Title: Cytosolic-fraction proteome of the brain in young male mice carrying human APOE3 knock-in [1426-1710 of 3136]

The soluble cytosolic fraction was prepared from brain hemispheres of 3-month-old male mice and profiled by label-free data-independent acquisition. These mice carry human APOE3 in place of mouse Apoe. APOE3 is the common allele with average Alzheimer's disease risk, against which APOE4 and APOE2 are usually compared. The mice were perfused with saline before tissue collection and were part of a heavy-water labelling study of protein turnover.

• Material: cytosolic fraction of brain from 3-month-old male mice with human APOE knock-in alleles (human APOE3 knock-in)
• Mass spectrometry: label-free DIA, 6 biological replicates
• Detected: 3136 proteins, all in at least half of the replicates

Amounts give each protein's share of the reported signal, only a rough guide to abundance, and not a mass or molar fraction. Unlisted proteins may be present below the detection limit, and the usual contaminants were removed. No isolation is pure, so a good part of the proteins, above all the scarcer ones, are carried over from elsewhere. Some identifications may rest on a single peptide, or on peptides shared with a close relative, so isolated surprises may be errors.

rank	gene	name	amount (ppm)	seen in	usual location
1426	Chchd2	Coiled-coil-helix-coiled-coil-helix domain-containing protein 2	83	6/6	nucleus and mitochondrion
1427	Ublcp1	Ubiquitin-like domain-containing CTD phosphatase 1	82	6/6	nucleus
1428	Gorasp2	Golgi reassembly-stacking protein 2	82	6/6	Golgi and endoplasmic reticulum
1429	G3bp2	Ras GTPase-activating protein-binding protein 2	82	6/6	cytoplasm and stress granule
1430	Eps15	Epidermal growth factor receptor substrate 15	82	6/6	cytoplasm and cell membrane
1431	Tiprl	TIP41-like protein	82	6/6	cytoplasm
1432	Cask	Peripheral plasma membrane protein CASK	82	6/6	nucleus and cytoplasm
1433	Strn3	Striatin-3	82	6/6	cytoplasm and membrane
1434	Map6d1	MAP6 domain-containing protein 1	82	6/6	Golgi and cytoplasm
1435	RTRAF	RNA transcription, translation and transport factor protein	82	6/6	nucleus and cytoplasm
1436	Usp15	Ubiquitin carboxyl-terminal hydrolase 15	82	6/6	cytoplasm and nucleus
1437	Nudcd3	NudC domain-containing protein 3	82	6/6	
1438	Glrx5	Glutaredoxin-related protein 5, mitochondrial	82	6/6	mitochondrion
1439	Th	Tyrosine 3-monooxygenase	82	6/6	cytoplasm and perinuclear region
1440	Homer3	Homer protein homolog 3	82	6/6	cytoplasm and postsynaptic density
1441	Usp13	Ubiquitin carboxyl-terminal hydrolase 13	81	6/6	cytoplasm
1442	Psmg1	Proteasome assembly chaperone 1	81	6/6	cytoplasm and endoplasmic reticulum
1443	Negr1	Neuronal growth regulator 1	81	6/6	cell membrane
1444	Galm	Galactose mutarotase	81	6/6	cytoplasm
1445	Hebp1	Heme-binding protein 1	81	6/6	cytoplasm
1446	Asap2	Arf-GAP with SH3 domain, ANK repeat and PH domain-containing protein 2	81	6/6	cytoplasm and Golgi
1447	Bcas1	Breast carcinoma-amplified sequence 1 homolog	81	6/6	cytoplasm
1448	Macrod2	ADP-ribose glycohydrolase MACROD2	81	6/6	nucleus
1449	Pde2a	cGMP-dependent 3',5'-cyclic phosphodiesterase	81	6/6	cytoplasm and mitochondrion
1450	Fermt2	Fermitin family homolog 2	81	6/6	cytoplasm and cell cortex
1451	Acadsb	Short/branched chain specific acyl-CoA dehydrogenase, mitochondrial	81	6/6	mitochondrion
1452	Hsd17b8	(3R)-3-hydroxyacyl-CoA dehydrogenase	81	6/6	mitochondrion
1453	Vps4b	Vacuolar protein sorting-associated protein 4B	81	6/6	late endosome membrane
1454	Gspt1	Eukaryotic peptide chain release factor GTP-binding subunit ERF3A	80	6/6	
1455	Cab39l	Calcium-binding protein 39-like	80	6/6	
1456	Ap3s2	AP-3 complex subunit sigma-2	80	6/6	Golgi and cytoplasmic vesicle membrane
1457	Pank4	4'-phosphopantetheine phosphatase	80	6/6	cytoplasm
1458	Dhx15	ATP-dependent RNA helicase DHX15	80	6/6	nucleus and nucleolus
1459	Tsc2	Tuberin	80	6/6	lysosome and cytoplasm
1460	Prune2	Protein prune homolog 2	80	6/6	cytoplasm
1461	Sbf1	Myotubularin-related protein 5	80	6/6	cytoplasm and perinuclear region
1462	Snta1	Alpha-1-syntrophin	80	6/6	cell membrane and sarcolemma
1463	Ddi2	Protein DDI1 homolog 2	80	6/6	cytoplasm and cytosol
1464	Spag9	C-Jun-amino-terminal kinase-interacting protein 4	80	6/6	cytoplasm and perinuclear region
1465	Syap1	Synapse-associated protein 1	80	6/6	cytoplasm and perinuclear region
1466	Sparcl1	SPARC-like protein 1	80	6/6	secreted and extracellular space
1467	Fkbp1b	Peptidyl-prolyl cis-trans isomerase FKBP1B	80	6/6	cytoplasm and sarcoplasmic reticulum
1468	Mydgf	Myeloid-derived growth factor	80	6/6	secreted and endoplasmic reticulum
1469	Gbe1	1,4-alpha-glucan-branching enzyme	79	6/6	
1470	Rps17	Small ribosomal subunit protein eS17	79	6/6	cytoplasm and nucleus
1471	Sae1	SUMO-activating enzyme subunit 1	79	6/6	nucleus
1472	Hnrnpa0	Heterogeneous nuclear ribonucleoprotein A0	79	6/6	nucleus
1473	Oga	Protein O-GlcNAcase	79	6/6	cytoplasm and nucleus
1474	Sh3gl3	Endophilin-A3	79	6/6	cytoplasm and early endosome membrane
1475	Eps8l2	Epidermal growth factor receptor kinase substrate 8-like protein 2	79	6/6	cytoplasm and cell projection
1476	Hnmt	Histamine N-methyltransferase	79	5/6	cytoplasm
1477	Eif3i	Eukaryotic translation initiation factor 3 subunit I	79	6/6	cytoplasm
1478	Urod	Uroporphyrinogen decarboxylase	79	6/6	cytoplasm and cytosol
1479	Llgl1	Lethal(2) giant larvae protein homolog 1	78	6/6	early endosome membrane and Golgi
1480	Cbr2	Carbonyl reductase [NADPH] 2	78	6/6	mitochondrion
1481	Dguok	Deoxyguanosine kinase, mitochondrial	78	6/6	mitochondrion and cytoplasm
1482	Pycr3	Pyrroline-5-carboxylate reductase 3	78	6/6	cytoplasm
1483	Cbx3	Chromobox protein homolog 3	78	6/6	nucleus
1484	Wasf1	Actin-binding protein WASF1	78	6/6	cytoplasm and cytoskeleton
1485	Serpina1e	Alpha-1-antitrypsin 1-5	78	6/6	secreted
1486	Aacs	Acetoacetyl-CoA synthetase	77	6/6	cytoplasm and cytosol
1487	Rexo2	Oligoribonuclease, mitochondrial	77	6/6	mitochondrion and cytoplasm
1488	Mob2	MOB kinase activator 2	77	6/6	nucleus and cytoplasm
1489	Serpina3k	Serine protease inhibitor A3K	77	6/6	secreted
1490	Itpr1	Inositol 1,4,5-trisphosphate-gated calcium channel ITPR1	77	6/6	endoplasmic reticulum and cytoplasmic vesicle
1491	Eif3g	Eukaryotic translation initiation factor 3 subunit G	77	6/6	cytoplasm and nucleus
1492	Plcb3	1-phosphatidylinositol 4,5-bisphosphate phosphodiesterase beta-3	77	6/6	cytoplasm and membrane
1493	Inpp5f	Phosphatidylinositide phosphatase SAC2	77	6/6	membrane and clathrin-coated pit
1494	Atp6v1g1	V-type proton ATPase subunit G 1	77	6/6	apical cell membrane
1495	Mien1	Migration and invasion enhancer 1	77	6/6	cytoplasm and cytosol
1496	Stx12	Syntaxin-12	77	6/6	endosome membrane and Golgi
1497	Hnrnpm	Heterogeneous nuclear ribonucleoprotein M	77	6/6	nucleus
1498	Wdr47	WD repeat-containing protein 47	77	6/6	cytoplasm and cytoskeleton
1499	Arglu1	Arginine and glutamate-rich protein 1	77	3/6	nucleus and chromosome
1500	Cfdp1	Craniofacial development protein 1	77	6/6	chromosome and centromere
1501	Meioc	Meiosis-specific coiled-coil domain-containing protein MEIOC	77	3/6	cytoplasm and nucleus
1502	Mark1	Serine/threonine-protein kinase MARK1	77	6/6	cell membrane and cytoplasm
1503	Czib	CXXC motif containing zinc binding protein	77	6/6	
1504	Srrm2	Serine/arginine repetitive matrix protein 2	76	6/6	nucleus
1505	Ccdc6	Coiled-coil domain-containing protein 6	76	6/6	cytoplasm and cytoskeleton
1506	Anln	Anillin	76	6/6	nucleus and cytoplasm
1507	Dhdh	Trans-1,2-dihydrobenzene-1,2-diol dehydrogenase	76	6/6	
1508	Ptpn5	Tyrosine-protein phosphatase non-receptor type 5	76	6/6	endoplasmic reticulum and cytoplasm
1509	Adi1	Acireductone dioxygenase	76	6/6	cytoplasm and nucleus
1510	Mob4	MOB-like protein phocein	76	6/6	cytoplasm and perinuclear region
1511	Cyb5r3	NADH-cytochrome b5 reductase 3	76	6/6	endoplasmic reticulum and mitochondrion
1512	Rapgef2	Rap guanine nucleotide exchange factor 2	76	6/6	cytoplasm and perinuclear region
1513	Ubr4	E3 ubiquitin-protein ligase UBR4	76	6/6	cytoplasm and cytoskeleton
1514	Gga1	ADP-ribosylation factor-binding protein GGA1	76	6/6	Golgi and endosome membrane
1515	Pdpk1	3-phosphoinositide-dependent protein kinase 1	75	6/6	cytoplasm and nucleus
1516	Anp32e	Acidic leucine-rich nuclear phosphoprotein 32 family member E	75	6/6	cytoplasm and nucleus
1517	Sec22b	Vesicle-trafficking protein SEC22b	75	6/6	endoplasmic reticulum and Golgi
1518	Aldh1b1	Aldehyde dehydrogenase X, mitochondrial	75	6/6	mitochondrion
1519	Stat1	Signal transducer and activator of transcription 1	75	6/6	cytoplasm and nucleus
1520	Tecr	Very-long-chain enoyl-CoA reductase	75	6/6	endoplasmic reticulum
1521	Eif4e	Eukaryotic translation initiation factor 4E	75	6/6	cytoplasm and p-body
1522	Crtc1	CREB-regulated transcription coactivator 1	75	6/6	cytoplasm and nucleus
1523	Gak	Cyclin-G-associated kinase	75	6/6	cytoplasm and perinuclear region
1524	Cadm3	Cell adhesion molecule 3	75	6/6	cell membrane and cell junction
1525	Phkb	Phosphorylase b kinase regulatory subunit beta	75	6/6	cell membrane
1526	Padi2	Protein-arginine deiminase type-2	74	6/6	cytoplasm
1527	Cnpy2	Protein canopy homolog 2	74	6/6	endoplasmic reticulum
1528	Ehd1	EH domain-containing protein 1	74	6/6	recycling endosome membrane and early endosome membrane
1529	Ppp1r9b	Neurabin-2	74	6/6	cytoplasm and cytoskeleton
1530	Hook3	Protein Hook homolog 3	74	6/6	cytoplasm and cytoskeleton
1531	Nadk2	NAD kinase 2, mitochondrial	74	6/6	mitochondrion
1532	Fam98b	Protein FAM98B	74	6/6	nucleus and cytoplasm
1533	Lzic	Protein LZIC	74	6/6	
1534	Clu	Clusterin	74	6/6	secreted and nucleus
1535	Arl6ip5	PRA1 family protein 3	74	6/6	endoplasmic reticulum and cell membrane
1536	Slc4a4	Electrogenic sodium bicarbonate cotransporter 1	74	6/6	basolateral cell membrane and cell membrane
1537	Scamp3	Secretory carrier-associated membrane protein 3	74	6/6	membrane
1538	Lhpp	Phospholysine phosphohistidine inorganic pyrophosphate phosphatase	73	6/6	cytoplasm and nucleus
1539	Cdc42ep4	Cdc42 effector protein 4	73	6/6	endomembrane system and cytoplasm
1540	Ptpn23	Tyrosine-protein phosphatase non-receptor type 23	73	6/6	nucleus and cytoplasm
1541	Trap1	Heat shock protein 75 kDa, mitochondrial	73	6/6	mitochondrion
1542	Iars2	Isoleucine--tRNA ligase, mitochondrial	73	6/6	mitochondrion
1543	Praf2	PRA1 family protein 2	73	6/6	endosome membrane
1544	Ccdc92	Coiled-coil domain-containing protein 92	73	6/6	cytoplasm and cytoskeleton
1545	Nisch	Nischarin	73	6/6	cell membrane and cytoplasm
1546	Tlr13	Toll-like receptor 13	73	3/6	endosome membrane
1547	Ckap5	Cytoskeleton-associated protein 5	73	6/6	cytoplasm and cytoskeleton
1548	Ercc3	General transcription and DNA repair factor IIH helicase/translocase subunit XPB	73	3/6	nucleus
1549	Rcan1	Calcipressin-1	73	6/6	
1550	Me2	NAD-dependent malic enzyme, mitochondrial	73	6/6	mitochondrion
1551	Vps51	Vacuolar protein sorting-associated protein 51 homolog	73	6/6	Golgi and recycling endosome
1552	Rundc3a	RUN domain-containing protein 3A	72	6/6	
1553	Cfap36	Cilia- and flagella-associated protein 36	72	6/6	nucleus and cytoplasm
1554	Rabgap1	Rab GTPase-activating protein 1	72	6/6	cytoplasm and cytosol
1555	Rlbp1	Retinaldehyde-binding protein 1	72	6/6	cytoplasm
1556	Nudt2	Bis(5'-nucleosyl)-tetraphosphatase [asymmetrical]	72	6/6	
1557	Rps6ka2	Ribosomal protein S6 kinase alpha-2	72	6/6	nucleus and cytoplasm
1558	Ngef	Ephexin-1	72	6/6	cytoplasm and membrane
1559	Txndc12	Thioredoxin domain-containing protein 12	72	6/6	endoplasmic reticulum
1560	Dnaja2	DnaJ homolog subfamily A member 2	72	6/6	membrane
1561	Pak6	Serine/threonine-protein kinase PAK 6	72	6/6	cytoplasm and nucleus
1562	Tsnax	Translin-associated protein X	71	6/6	cytoplasm and perinuclear region
1563	Stx7	Syntaxin-7	71	6/6	early endosome membrane
1564	Rab5b	Ras-related protein Rab-5B	71	6/6	cell membrane and early endosome membrane
1565	Myef2	Myelin expression factor 2	71	6/6	nucleus
1566	Ppp2r2b	Serine/threonine-protein phosphatase 2A 55 kDa regulatory subunit B beta isoform	71	3/6	cytoplasm and cytoskeleton
1567	Rab3b	Ras-related protein Rab-3B	71	6/6	cell membrane and Golgi
1568	Macrod1	ADP-ribose glycohydrolase MACROD1	71	6/6	nucleus
1569	Arcn1	Coatomer subunit delta	71	6/6	cytoplasm and Golgi
1570	Clic1	Chloride intracellular channel protein 1	71	6/6	nucleus and cytoplasm
1571	Srgap2	SLIT-ROBO Rho GTPase-activating protein 2	71	6/6	cell membrane and cell projection
1572	Sdha	Succinate dehydrogenase [ubiquinone] flavoprotein subunit, mitochondrial	71	6/6	mitochondrion
1573	Glb1	Beta-galactosidase	71	6/6	lysosome
1574	Clic4	Chloride intracellular channel protein 4	71	6/6	cytoplasm and cytoskeleton
1575	Cmbl	Carboxymethylenebutenolidase homolog	71	6/6	cytoplasm and cytosol
1576	Trmt112	Multifunctional methyltransferase subunit TRM112-like protein	70	6/6	nucleus and nucleoplasm
1577	Clasp2	CLIP-associating protein 2	70	6/6	cytoplasm and cytoskeleton
1578	Acss1	Acetyl-coenzyme A synthetase 2-like, mitochondrial	70	6/6	mitochondrion
1579	Rpl8	Large ribosomal subunit protein uL2	70	6/6	cytoplasm
1580	Igsf8	Immunoglobulin superfamily member 8	70	6/6	cell membrane
1581	Syn3	Synapsin-3	70	6/6	cytoplasmic vesicle and secretory vesicle
1582	Man2c1	Alpha-mannosidase 2C1	70	6/6	cytoplasm
1583	Taco1	Translational activator of cytochrome c oxidase 1	70	6/6	mitochondrion
1584	Gmppa	Mannose-1-phosphate guanylyltransferase regulatory subunit alpha	70	6/6	cytoplasm
1585	Abracl	Costars family protein ABRACL	70	6/6	
1586	Gripap1	GRIP1-associated protein 1	70	6/6	early endosome membrane and recycling endosome membrane
1587	Nova2	RNA-binding protein Nova-2	70	6/6	nucleus
1588	Plin3	Perilipin-3	70	6/6	lipid droplet and endosome membrane
1589	Ech1	Delta(3,5)-Delta(2,4)-dienoyl-CoA isomerase, mitochondrial	70	6/6	mitochondrion and peroxisome
1590	Eif4g3	Eukaryotic translation initiation factor 4 gamma 3	70	6/6	
1591	Prpf19	Pre-mRNA-processing factor 19	69	6/6	nucleus and nucleoplasm
1592	Stx6	Syntaxin-6	69	6/6	Golgi and recycling endosome membrane
1593	Map2k6	Dual specificity mitogen-activated protein kinase kinase 6	69	6/6	nucleus and cytoplasm
1594	Btf3l4	Transcription factor BTF3 homolog 4	69	6/6	
1595	Nhlrc2	NHL repeat-containing protein 2	69	6/6	cytoplasm and cytosol
1596	Dgkz	Diacylglycerol kinase zeta	69	6/6	nucleus and cytoplasm
1597	Hmgb3	High mobility group protein B3	69	6/6	nucleus and chromosome
1598	Arfip2	Arfaptin-2	69	6/6	Golgi
1599	Sccpdh	Saccharopine dehydrogenase-like oxidoreductase	69	6/6	
1600	Eif2b5	Translation initiation factor eIF2B subunit epsilon	69	6/6	cytoplasm and cytosol
1601	Sik3	Serine/threonine-protein kinase SIK3	69	6/6	cytoplasm
1602	Galk2	N-acetylgalactosamine kinase	69	6/6	
1603	Aip	AH receptor-interacting protein	69	6/6	cytoplasm
1604	Pklr	Pyruvate kinase PKLR	69	6/6	
1605	Trappc2	Trafficking protein particle complex subunit 2	69	6/6	cytoplasm and perinuclear region
1606	Sec23ip	SEC23-interacting protein	68	6/6	cytoplasmic vesicle and copii-coated vesicle membrane
1607	Bzw1	eIF5-mimic protein 2	68	6/6	
1608	Alyref	THO complex subunit 4	68	6/6	nucleus and cytoplasm
1609	Carm1	Histone-arginine methyltransferase CARM1	68	6/6	nucleus and cytoplasm
1610	Myo18a	Unconventional myosin-XVIIIa	68	6/6	Golgi and cytoplasm
1611	Sirpa	Tyrosine-protein phosphatase non-receptor type substrate 1	68	6/6	membrane
1612	Ahcyl1	S-adenosylhomocysteine hydrolase-like protein 1	68	6/6	endoplasmic reticulum and cytoplasm
1613	Fnta	Protein farnesyltransferase/geranylgeranyltransferase type-1 subunit alpha	68	6/6	
1614	Rsu1	Ras suppressor protein 1	68	6/6	
1615	Usp7	Ubiquitin carboxyl-terminal hydrolase 7	68	6/6	nucleus and cytoplasm
1616	Ddx3x	ATP-dependent RNA helicase DDX3X	68	6/6	cell membrane and nucleus
1617	Eri3	ERI1 exoribonuclease 3	68	3/6	
1618	Rad23a	UV excision repair protein RAD23 homolog A	68	6/6	nucleus
1619	Tango2	Transport and Golgi organization 2 homolog	68	6/6	cytoplasm and mitochondrion
1620	Nono	Non-POU domain-containing octamer-binding protein	68	6/6	nucleus and nucleolus
1621	Fn3k	Fructosamine-3-kinase	68	6/6	
1622	Ap3s1	AP-3 complex subunit sigma-1	68	6/6	Golgi and cytoplasmic vesicle membrane
1623	Pdcd5	Programmed cell death protein 5	68	6/6	
1624	Sgsm1	Small G protein signaling modulator 1	68	6/6	Golgi and cytoplasm
1625	Hmox2	Heme oxygenase 2	67	6/6	microsome membrane and endoplasmic reticulum
1626	Vps52	Vacuolar protein sorting-associated protein 52 homolog	67	6/6	Golgi and endosome membrane
1627	Kpna4	Importin subunit alpha-3	67	6/6	cytoplasm and nucleus
1628	Nos1	Nitric oxide synthase 1	67	6/6	cell membrane and sarcolemma
1629	Bub3	Mitotic checkpoint protein BUB3	67	6/6	nucleus and chromosome
1630	Eif3h	Eukaryotic translation initiation factor 3 subunit H	67	6/6	cytoplasm
1631	Acad8	Isobutyryl-CoA dehydrogenase, mitochondrial	67	6/6	mitochondrion
1632	Arhgdib	Rho GDP-dissociation inhibitor 2	67	6/6	cytoplasm and cytosol
1633	Baiap2	BAR/IMD domain-containing adapter protein 2	67	6/6	cytoplasm and membrane
1634	Wnk2	Serine/threonine-protein kinase WNK2	67	6/6	cytoplasm and cell membrane
1635	Ptk2	Focal adhesion kinase 1	67	6/6	cell junction and focal adhesion
1636	Pitpnm1	Membrane-associated phosphatidylinositol transfer protein 1	66	6/6	cytoplasm and Golgi
1637	Map1s	Microtubule-associated protein 1S	66	6/6	nucleus and cytoplasm
1638	Gnal	Guanine nucleotide-binding protein G(olf) subunit alpha	66	6/6	cell membrane
1639	Necab1	N-terminal EF-hand calcium-binding protein 1	66	6/6	cytoplasm
1640	Qki	KH domain-containing RNA-binding protein QKI	66	6/6	cytoplasm and nucleus
1641	Akap12	A-kinase anchor protein 12	66	6/6	cytoplasm and cytoskeleton
1642	Gdpgp1	GDP-D-glucose phosphorylase 1	66	6/6	cytoplasm
1643	Cttnbp2	Cortactin-binding protein 2	66	6/6	cytoplasm and cell cortex
1644	Ppp6c	Serine/threonine-protein phosphatase 6 catalytic subunit	66	6/6	mitochondrion and cytoplasm
1645	Rps21	Small ribosomal subunit protein eS21	66	6/6	cytoplasm and cytosol
1646	Armc8	Armadillo repeat-containing protein 8	66	6/6	nucleus and cytoplasm
1647	Hpx	Hemopexin	66	6/6	secreted
1648	Uap1	UDP-N-acetylhexosamine pyrophosphorylase	66	6/6	cytoplasm and cytosol
1649	Uros	Uroporphyrinogen-III synthase	65	6/6	cytoplasm and cytosol
1650	Ccdc22	Coiled-coil domain-containing protein 22	65	6/6	endosome and cytoplasm
1651	Nova1	RNA-binding protein Nova-1	65	6/6	nucleus
1652	Cryzl1	Quinone oxidoreductase-like protein 1	65	6/6	early endosome
1653	Ctsa	Lysosomal protective protein	65	6/6	lysosome
1654	Nceh1	Neutral cholesterol ester hydrolase 1	65	6/6	cell membrane and microsome
1655	Ube4a	Ubiquitin conjugation factor E4 A	65	6/6	cytoplasm
1656	Cds2	Phosphatidate cytidylyltransferase 2	65	6/6	endoplasmic reticulum
1657	Scamp5	Secretory carrier-associated membrane protein 5	65	6/6	cell membrane and Golgi
1658	Plbd2	Putative phospholipase B-like 2	65	6/6	lysosome
1659	Pck2	Phosphoenolpyruvate carboxykinase [GTP], mitochondrial	65	6/6	mitochondrion
1660	Abhd12	Lysophosphatidylserine lipase ABHD12	65	6/6	endoplasmic reticulum and mitochondrion
1661	Actn1	Alpha-actinin-1	65	6/6	cytoplasm and cytoskeleton
1662	Mtss2	Protein MTSS 2	65	6/6	cytoplasm and cell projection
1663	QNG1	Queuosine 5'-phosphate N-glycosylase/hydrolase	65	6/6	
1664	Brsk2	Serine/threonine-protein kinase BRSK2	65	6/6	cytoplasm and cytoskeleton
1665	Ppp1r11	E3 ubiquitin-protein ligase PPP1R11	65	6/6	
1666	Arfgef1	Brefeldin A-inhibited guanine nucleotide-exchange protein 1	65	6/6	cytoplasm and perinuclear region
1667	Sf3b3	Splicing factor 3B subunit 3	64	6/6	nucleus
1668	Rab12	Ras-related protein Rab-12	64	6/6	recycling endosome membrane and lysosome
1669	Ilf3	Interleukin enhancer-binding factor 3	64	6/6	nucleus and nucleolus
1670	Vps53	Vacuolar protein sorting-associated protein 53 homolog	64	6/6	Golgi and endosome membrane
1671	Ppp4c	Serine/threonine-protein phosphatase 4 catalytic subunit	64	6/6	cytoplasm and nucleus
1672	Puf60	Poly(U)-binding-splicing factor PUF60	64	6/6	nucleus
1673	Rasal1	RasGAP-activating-like protein 1	64	6/6	
1674	Acaca	Acetyl-CoA carboxylase 1	64	6/6	cytoplasm and cytosol
1675	Ark2n	Protein ARK2N	64	6/6	nucleus
1676	Erlin2	Erlin-2	64	6/6	endoplasmic reticulum
1677	Plcd1	1-phosphatidylinositol 4,5-bisphosphate phosphodiesterase delta-1	64	6/6	
1678	Flna	Filamin-A	64	6/6	cytoplasm and cell cortex
1679	Snx6	Sorting nexin-6	64	6/6	early endosome membrane and cytoplasmic vesicle
1680	Eif2s3x	Eukaryotic translation initiation factor 2 subunit 3, X-linked	64	6/6	cytoplasm and cytosol
1681	Rpl39	Large ribosomal subunit protein eL39	64	6/6	cytoplasm
1682	Msrb2	Methionine-R-sulfoxide reductase B2, mitochondrial	64	6/6	mitochondrion
1683	Enpp6	Glycerophosphocholine cholinephosphodiesterase ENPP6	64	6/6	cell membrane
1684	Dffa	DNA fragmentation factor subunit alpha	64	6/6	cytoplasm
1685	Sfpq	Splicing factor, proline- and glutamine-rich	64	6/6	nucleus and cytoplasm
1686	Pex5l	PEX5-related protein	64	6/6	cytoplasm and membrane
1687	Hexb	Beta-hexosaminidase subunit beta	63	6/6	lysosome and cytoplasmic vesicle
1688	Acp6	Lysophosphatidic acid phosphatase type 6	63	6/6	mitochondrion
1689	Mthfd1l	Monofunctional C1-tetrahydrofolate synthase, mitochondrial	63	6/6	mitochondrion
1690	Spart	Spartin	63	6/6	cytoplasm and midbody
1691	Arpin	Arpin	63	6/6	cell projection and lamellipodium
1692	Rdx	Radixin	63	6/6	cell membrane and cytoplasm
1693	Thtpa	Thiamine-triphosphatase	63	6/6	cytoplasm
1694	Ppil1	Peptidyl-prolyl cis-trans isomerase-like 1	63	6/6	nucleus
1695	Cd47	Leukocyte surface antigen CD47	63	6/6	cell membrane
1696	Rpl38	Large ribosomal subunit protein eL38	63	6/6	cytoplasm
1697	Tardbp	TAR DNA-binding protein 43	63	6/6	nucleus and cytoplasm
1698	Nqo2	Ribosyldihydronicotinamide dehydrogenase [quinone]	63	6/6	cytoplasm
1699	Myo6	Unconventional myosin-VI	63	6/6	Golgi and nucleus
1700	Akr1e2	1,5-anhydro-D-fructose reductase	62	6/6	cytoplasm
1701	Get4	Golgi to ER traffic protein 4 homolog	62	6/6	cytoplasm and cytosol
1702	Kctd8	BTB/POZ domain-containing protein KCTD8	62	6/6	presynaptic cell membrane and postsynaptic cell membrane
1703	Txndc9	Thioredoxin domain-containing protein 9	62	6/6	cytoplasm and nucleus
1704	Upf1	Regulator of nonsense transcripts 1	62	6/6	cytoplasm and p-body
1705	Ppp1r21	Protein phosphatase 1 regulatory subunit 21	62	6/6	early endosome
1706	Anp32b	Acidic leucine-rich nuclear phosphoprotein 32 family member B	62	6/6	nucleus
1707	Prkag1	5'-AMP-activated protein kinase subunit gamma-1	62	6/6	
1708	Rab21	Ras-related protein Rab-21	62	6/6	endoplasmic reticulum and Golgi
1709	Rcn2	Reticulocalbin-2	62	6/6	endoplasmic reticulum
1710	Aida	Axin interactor, dorsalization-associated protein	62	6/6	